Title: ABC transporter permease (MSMEG_5902), Mycolicibacterium smegmatis

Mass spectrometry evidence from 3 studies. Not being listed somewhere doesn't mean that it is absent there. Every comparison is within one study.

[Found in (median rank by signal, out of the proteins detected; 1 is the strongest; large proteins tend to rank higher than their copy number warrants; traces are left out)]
• cultured cells — no. 1700 of 3600 (1 study)

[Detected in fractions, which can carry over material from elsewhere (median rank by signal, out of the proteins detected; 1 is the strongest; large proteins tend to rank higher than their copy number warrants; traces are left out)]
• cultured cells, ribosomes — no. 920 of 3100 (1 study)

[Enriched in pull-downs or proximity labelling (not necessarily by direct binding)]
• HA-Mce4A pull-down vs HA control [anti-HA immunoprecipitates from Mycolicibacterium smegmatis mc2155 cultures]: 6.3x (n=2)